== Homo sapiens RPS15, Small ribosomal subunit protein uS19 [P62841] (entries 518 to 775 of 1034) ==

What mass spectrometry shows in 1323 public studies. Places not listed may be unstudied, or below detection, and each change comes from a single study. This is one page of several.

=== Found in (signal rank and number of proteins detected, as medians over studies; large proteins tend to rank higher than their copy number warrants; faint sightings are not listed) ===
- pancreatic stroma [#760 of 2000 (1 study)]
- myocardium [#1300 of 6000 (1 study)]
- bone marrow [#1000 of 3800 (2 studies, 470 to 1600)]
- skin-derived mast cells [#1100 of 4100 (1 study)]
- lymph node [#760 of 2000 (1 study)]
- pluripotent stem cells [#1300 of 5600 (1 study)]
- head and neck squamous cell carcinoma tumor [#1600 of 9200 (1 study)]
- neuroblastoma cells [#820 of 2300 (2 studies, 360 to 1300)]
- Hs 766T cells [#840 of 2400 (2 studies, 820 to 850)]
- pancreatic cancer cells [#1400 of 6300 (3 studies, 69 to 1600)]
- trophoblast stem cells [#1200 of 5200 (2 studies, 490 to 2000)]
- B cells [#1200 of 4900 (2 studies, 880 to 1500)]
- ovarian carcinoma [#1100 of 4400 (1 study)]
- tear fluid [#980 of 3200 (2 studies, 930 to 1000)]
- breast cell lines [#840 of 2300 (1 study)]
- differentiated neural progenitor cells [#1300 of 5900 (1 study)]
- melanoma [#1500 of 7300 (3 studies, 590 to 2100)]
- Ewing sarcoma xenograft tumors (Homo sapiens with Mus musculus) [#1300 of 5600 (1 study)]
- gastric tumor tissue immune cells [#710 of 1600 (1 study)]
- LM2 cells [#1500 of 7400 (1 study)]
- cardiac organoids [#1300 of 5200 (2 studies, 1200 to 1400)]
- sonicate fluid [#940 of 2700 (1 study)]
- proximal colon [#710 of 1600 (1 study)]
- monocytes [#1000 of 3400 (2 studies, 1000 to 1100)]
- BT-474 cells [#1400 of 5800 (4 studies, 790 to 2800)]
- neural stem cells [#1600 of 8400 (2 studies, 610 to 2700)]
- HPNE cells [#1300 of 4900 (1 study)]
- intracellular in epithelial cells (Pseudomonas aeruginosa with Homo sapiens) [#1200 of 4200 (1 study)]
- SUP-T1 cells [#940 of 2700 (2 studies, 540 to 1300)]
- HaCaT cells (Homo sapiens with Human alphaherpesvirus 1) [#1400 of 5800 (1 study)]
- pericytes (Homo sapiens with Severe acute respiratory syndrome coronavirus 2) [#1500 of 6500 (1 study)]
- liver [#1300 of 4800 (18 studies, middle half 920 to 1500)]
- lymphoblastoid cells [#1100 of 3600 (2 studies)]
- honeycomb cyst airway [#1100 of 3500 (1 study)]
- jejunal enteroids [#1500 of 6700 (1 study)]
- upper respiratory tract swabs (Homo sapiens with Severe acute respiratory syndrome coronavirus 2) [#640 of 1200 (1 study)]
- UPMM3 cells [#1000 of 3200 (1 study)]
- iPSC-derived neural stem cells [#720 of 1500 (1 study)]
- ascending colon [#880 of 2300 (1 study)]
- colorectal cancer organoids [#1500 of 6200 (3 studies, 540 to 1500)]
- meningioma [#860 of 2100 (1 study)]
- NCI-H838 cells [#1000 of 3100 (1 study)]
- BPH1 cells [#740 of 1600 (1 study)]
- hTERT-BJ-5ta fibroblasts [#900 of 2300 (1 study)]
- mature monocyte-derived dendritic cells (Homo sapiens with human herpesvirus 1) [#1200 of 3800 (1 study)]
- CD8+ CAR-T cells [#1500 of 6400 (1 study)]
- LN-229 cells [#1000 of 2900 (1 study)]
- blood serum [#690 of 1300 (1 study)]
- NCI-H929 cells [#1700 of 8500 (1 study)]
- HFFF-TERT fibroblasts [#1600 of 6900 (2 studies, 1400 to 1700)]
- SGBS preadipocytes [#970 of 2600 (1 study)]
- giant cell tumor of bone cells [#1600 of 7000 (1 study)]
- 3D bone model [#1100 of 3300 (1 study)]
- HFFF-TERT fibroblasts (Homo sapiens with Vaccinia virus) [#1600 of 6900 (2 studies, 1400 to 1800)]
- DU145 cells [#1500 of 6200 (2 studies, 540 to 2500)]
- SNU-475 cells [#620 of 1000 (1 study)]
- craniopharyngioma [#1200 of 3600 (1 study)]
- monocyte-derived mature dendritic cells (Homo sapiens with Human alphaherpesvirus 2) [#1200 of 3900 (1 study)]
- HPAF-II cells [#1200 of 3800 (2 studies, 560 to 1800)]
- hepatocyte spheroids [#1100 of 3200 (3 studies, 810 to 1300)]
- kidney organoids [#1200 of 3800 (2 studies, 900 to 1500)]
- pericytes [#1600 of 6500 (1 study)]
- JJN-3 cells [#1800 of 8400 (1 study)]
- 143B cells [#1300 of 4500 (1 study)]
- brown adipocytes [#1100 of 3100 (1 study)]
- NCI-H1568 cells [#1700 of 7200 (1 study)]
- 92-1 cells [#1100 of 2900 (1 study)]
- NUGC cells [#930 of 2200 (1 study)]
- HPB-ALL cells [#1100 of 3200 (1 study)]
- RT-112 cells [#1000 of 2600 (1 study)]
- SW1990 cells [#1700 of 7000 (1 study)]
- HFFF2 cells (Homo sapiens with Human betaherpesvirus 5) [#1700 of 6800 (1 study)]
- Capan-2 cells [#990 of 2400 (3 studies, 650 to 2100)]
- HPAC cells [#1000 of 2400 (3 studies, 610 to 1400)]
- cultured breast cell line [#1700 of 6900 (1 study)]
- T47D cells [#1300 of 4300 (8 studies, middle half 780 to 1800)]
- thyroid [#890 of 1900 (1 study)]
- low-density neutrophils [#1200 of 3200 (1 study)]
- LNCaP-abl cells [#890 of 1900 (1 study)]
- reticulocytes [#700 of 1200 (1 study)]
- skeletal muscle [#1100 of 3000 (9 studies, middle half 950 to 1500)]
- mature monocyte-derived dendritic cells [#1300 of 3800 (1 study)]
- D283 Med cells [#2000 of 9600 (1 study)]
- C1R cells [#980 of 2200 (1 study)]
- left ventricle [#1500 of 5000 (5 studies, 920 to 3600)]
- liver spheroids [#1600 of 5900 (1 study)]
- HFE145 cells [#1000 of 2400 (1 study)]
- LNCaP AI cells [#1800 of 6700 (1 study)]
- endothelial cells [#1100 of 2700 (2 studies, 570 to 1600)]
- MKN45 cells [#1100 of 2400 (1 study)]
- peripheral blood mononuclear cells [#1700 of 6500 (2 studies, 770 to 2700)]
- endometrium [#1400 of 4000 (1 study)]
- intervertebral disc [#810 of 1400 (1 study)]
- placental villi [#1200 of 3200 (1 study)]
- OMM2.3 cells [#1200 of 3300 (1 study)]
- LNCaP cells [#1500 of 5000 (8 studies, middle half 830 to 2300)]
- MKL-1 cells (Homo sapiens with Merkel cell polyomavirus) [#1400 of 3900 (1 study)]
- osteosarcoma cells [#1800 of 7100 (1 study)]
- retina [#1400 of 4100 (2 studies, 1200 to 1600)]
- terminal ileum [#860 of 1500 (1 study)]
- osteoblasts [#1900 of 7100 (1 study)]
- iPSC-derived midbrain dopaminergic neurons [#1800 of 6800 (2 studies, 1000 to 2600)]
- sperm [#1600 of 5000 (3 studies, 800 to 2200)]
- saliva (microbial community with Homo sapiens) [#760 of 1100 (1 study)]
- jejunal mucosa [#1800 of 6400 (1 study)]
- WaGa cells (Homo sapiens with Merkel cell polyomavirus) [#1500 of 4200 (1 study)]
- Hep3B2.1-7 cells [#1900 of 6600 (1 study)]
- fibroblastic foci [#1200 of 2700 (1 study)]
- testis [#1700 of 5700 (1 study)]
- induced neurons [#1800 of 5900 (5 studies, 1300 to 3000)]
- meninges [#1100 of 2400 (1 study)]
- HFFF2 cells [#1900 of 6700 (1 study)]
- renal proximal tubular epithelial cells (Homo sapiens with BK polyomavirus) [#2000 of 7500 (1 study)]
- iPSC-derived neural stem cells (Homo sapiens with Dengue virus) [#900 of 1500 (1 study)]
- JHOC-5 cells [#1900 of 6900 (2 studies, 1200 to 2700)]
- bone marrow leukemic blasts [#1100 of 2200 (1 study)]
- choroid plexus organoids [#1900 of 6300 (1 study)]
- right atrium [#1700 of 5200 (2 studies, 1200 to 2200)]
- adrenal gland [#1900 of 6300 (3 studies, 370 to 4200)]
- UPMM2 cells [#1300 of 3000 (1 study)]
- cancer-associated fibroblasts [#1900 of 6700 (2 studies, 360 to 3500)]
- proximal tubular epithelial cells [#1900 of 6400 (1 study)]
- MDA-MB-436 cells [#970 of 1600 (1 study)]
- frontal cortex [#1700 of 5100 (2 studies, 1300 to 2100)]
- kidney cortex [#1600 of 4600 (2 studies, 1500 to 1700)]
- jejunal enterocytes [#1900 of 6200 (1 study)]
- SUIT-2.028 cells [#1000 of 1700 (1 study)]
- renal proximal tubular epithelial cells [#2100 of 7500 (1 study)]
- urothelial tumoroids [#1500 of 3800 (1 study)]
- cortical neurons [#1100 of 2200 (1 study)]
- pancreatic tumor [#2200 of 8200 (2 studies, 2100 to 2300)]
- heart [#1600 of 4200 (3 studies, 920 to 1800)]
- urothelial cells (Homo sapiens with BK polyomavirus) [#2100 of 7500 (1 study)]
- epidermal keratinocytes [#1300 of 2900 (3 studies, 200 to 1400)]
- HFFF-TERT fibroblasts (Homo sapiens with Human betaherpesvirus 5) [#2100 of 7000 (2 studies, 1400 to 2700)]
- embryoid bodies [#2100 of 7200 (1 study)]
- cortical organoids [#1700 of 4900 (4 studies, 1200 to 3100)]
- dental pulp stem cells [#1600 of 4400 (1 study)]
- SU.86.86 cells [#2200 of 7900 (1 study)]
- iPSC-derived neural stem cells (Homo sapiens with Zika virus) [#960 of 1500 (1 study)]
- iPSC-derived cortical neurons [#1800 of 5500 (2 studies, 1300 to 2300)]
- kidney [#1400 of 3100 (6 studies, 390 to 2200)]
- urine [#1200 of 2300 (1 study)]
- subcutaneous adipose tissue [#1700 of 4800 (2 studies, 1400 to 2100)]
- prefrontal cortex [#1800 of 5100 (2 studies, 1100 to 2500)]
- cerebral cortex [#1900 of 5500 (5 studies, 1800 to 3700)]
- iPSC-derived podocytes [#1500 of 3400 (1 study)]
- HCC1937 cells [#1600 of 4100 (1 study)]
- mammary xenograft tumor (Homo sapiens with Mus musculus) [#2300 of 8100 (1 study)]
- kidney tubules [#1800 of 5000 (1 study)]
- tonsil [#1800 of 5000 (1 study)]
- medulloblastoma [#2300 of 7700 (2 studies, 1800 to 2700)]
- glioblastoma tumor [#1400 of 3100 (1 study)]
- urothelial cells [#2200 of 7500 (1 study)]
- monocyte-derived mature dendritic cells [#1600 of 3900 (1 study)]
- skeletal muscle fibers [#1200 of 2100 (4 studies, 220 to 1400)]
- brainstem [#1700 of 4000 (1 study)]
- synovial membrane [#2200 of 7000 (1 study)]
- tumor [#2100 of 6200 (1 study)]
- RERF-LC-KJ cells [#1500 of 3300 (1 study)]
- placenta barrier model [#2200 of 7000 (1 study)]
- internal thoracic artery endothelial cells [#1500 of 3000 (1 study)]
- 1411H cells [#1200 of 2100 (1 study)]
- TT cells [#2400 of 8100 (1 study)]
- epidermis [#1200 of 1900 (1 study)]
- cervical squamous cell carcinoma cells [#2200 of 6300 (1 study)]
- bone marrow stromal stem cells [#1700 of 3700 (1 study)]
- UMRC-2 cells [#1300 of 2400 (1 study)]
- triple-negative breast cancer cells [#1300 of 2300 (1 study)]
- placental villi (Homo sapiens with Zika virus) [#1600 of 3200 (1 study)]
- SEM cells [#2500 of 8100 (1 study)]
- colon submucosa/wall [#1500 of 3000 (1 study)]
- peripheral blood leukocytes [#1800 of 4100 (1 study)]
- epithelium overlying fibroblastic foci [#1400 of 2500 (1 study)]
- umbilical cord blood [#1300 of 2200 (1 study)]
- olfactory bulb [#1600 of 3300 (1 study)]
- SiHa cells (Homo sapiens with Human papillomavirus type 16) [#1800 of 3900 (1 study)]
- urothelial tumor cells [#1700 of 3700 (1 study)]
- urinary bladder [#1900 of 4600 (1 study)]
- mesangial cells [#2300 of 6800 (1 study)]
- Tig120 fibroblasts [#1700 of 3500 (1 study)]
- bladder cancer cell lines [#2000 of 4900 (1 study)]
- WI-38 cells [#1400 of 2500 (1 study)]
- heart left ventricle [#2300 of 6800 (2 studies, 1900 to 2700)]
- cerebellum [#1700 of 3700 (5 studies, 1400 to 2400)]
- brain microvascular endothelial cells [#2000 of 4900 (5 studies, 450 to 2500)]
- germinal vesicle oocytes [#2200 of 6000 (1 study)]
- vertebra [#2200 of 5700 (1 study)]
- monocyte-derived mature dendritic cells (Homo sapiens with Human alphaherpesvirus 1) [#1800 of 3900 (1 study)]
- skeletal muscle myotubes [#1700 of 3600 (1 study)]
- NB1 cells [#2700 of 8300 (2 studies, 1000 to 4300)]
- fibroblasts (Homo sapiens with Murine respirovirus) [#2500 of 7300 (1 study)]
- carotid artery [#1400 of 2200 (1 study)]
- carotid atherosclerotic plaque [#2000 of 4400 (1 study)]
- small airway [#1500 of 2600 (1 study)]
- NUGC-4 cells [#1400 of 2300 (1 study)]
- IGROV1 cells [#2200 of 5200 (1 study)]
- ileum [#1800 of 3500 (1 study)]
- A549-hACE2 cells [#2500 of 6700 (1 study)]
- T2 cells [#2100 of 4700 (1 study)]
- midbrain organoids [#2400 of 6300 (1 study)]
- medulloblastoma tumor [#2700 of 8300 (1 study)]
- 451Lu cells [#1900 of 4000 (1 study)]
- A549-hACE2 cells (Homo sapiens with Severe acute respiratory syndrome coronavirus 2) [#2500 of 6700 (1 study)]
- macrophages [#1900 of 3900 (1 study)]
- BT12 cells [#1500 of 2400 (1 study)]
- mitral valve [#1700 of 3000 (1 study)]
- SW480 and SW620 cells [#1900 of 3700 (1 study)]
- MCF7 and T47D cells [#2700 of 7400 (1 study)]
- temporal cortex [#2300 of 5300 (1 study)]
- KYSE-270 cells [#2900 of 8300 (1 study)]
- COR-L24 cells [#2900 of 8500 (1 study)]
- PeTa cells [#1900 of 3700 (1 study)]
- iPSC-derived neuronal cells [#2800 of 7600 (1 study)]
- THP-1 macrophages (Homo sapiens with Vaccinia virus) [#2800 of 7200 (1 study)]
- KURAMOCHI cells [#2300 of 5100 (1 study)]
- dorsolateral prefrontal cortex [#1700 of 2800 (1 study)]
- blood neutrophils [#2100 of 4000 (6 studies, 1600 to 2300)]
- neuroepithelial stem cells [#1900 of 3200 (1 study)]
- MDA-MB-231-LM2 cells [#2500 of 5600 (1 study)]
- soleus muscle [#2300 of 4700 (2 studies, 970 to 3600)]
- neutrophils [#1800 of 3000 (4 studies, 1000 to 3100)]
- white matter [#2000 of 3600 (1 study)]
- right atrial appendage [#2100 of 3900 (1 study)]
- femoral artery [#2100 of 3600 (1 study)]
- monocytes (Homo sapiens with Zika virus) [#1900 of 2800 (1 study)]
- skull [#2500 of 5100 (1 study)]
- left atrium [#2600 of 5300 (1 study)]
- pelvis [#2600 of 5400 (1 study)]
- ABC-1 cells [#2100 of 3300 (1 study)]
- hippocampus [#2400 of 4200 (1 study)]
- iPSC-derived dopaminergic neurons [#3400 of 8800 (1 study)]
- fibroblasts (Homo sapiens with Human betaherpesvirus 5) [#3000 of 6900 (1 study)]
- left ventricle myocardium [#2000 of 2800 (1 study)]
- ES-2 cells [#2600 of 4800 (1 study)]
- iPSC-derived cardioids [#2600 of 4600 (1 study)]
- pancreatic islets [#2700 of 4700 (3 studies, 1000 to 3800)]
- skull bone marrow [#2600 of 4300 (1 study)]
- parietal cortex [#2500 of 3700 (1 study)]
- OVSAHO cells [#2900 of 5000 (1 study)]
- nasal mucosa [#2600 of 4000 (1 study)]
- pelvis bone marrow [#3200 of 5500 (1 study)]
- kidney tubulointerstitium [#3600 of 6800 (1 study)]
- lentoid bodies [#4200 of 8700 (1 study)]
- 2-cell embryo [#3500 of 6100 (1 study)]
- CaOV3 cells [#3200 of 5000 (1 study)]
- bronchoalveolar lavage fluid [#3100 of 4600 (1 study)]
- pleura [#3400 of 5500 (1 study)]
- KCNR cells [#5600 of 8700 (1 study)]
- Mast97 cells [#5800 of 8700 (1 study)]
- MAST109 cells [#6100 of 8700 (1 study)]

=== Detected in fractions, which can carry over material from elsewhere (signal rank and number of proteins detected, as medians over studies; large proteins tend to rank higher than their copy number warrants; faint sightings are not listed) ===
- endothelial cells, extracellular vesicles [#15 of 1100 (1 study)]
- UM-UC-3 cells, extracellular matrix [#18 of 650 (1 study)]
- U2OS cells, microtubule-enriched residue [#43 of 2800 (1 study)]
- HEK293 cells, polysome fractions 9-10 [#69 of 2900 (1 study)]
- iPSC-derived cardiac fibroblast matrix, decellularized extracellular matrix [#110 of 5700 (1 study)]
- NGP cells, plasma membrane [#120 of 5500 (1 study)]
- J82 cells, extracellular matrix [#36 of 430 (1 study)]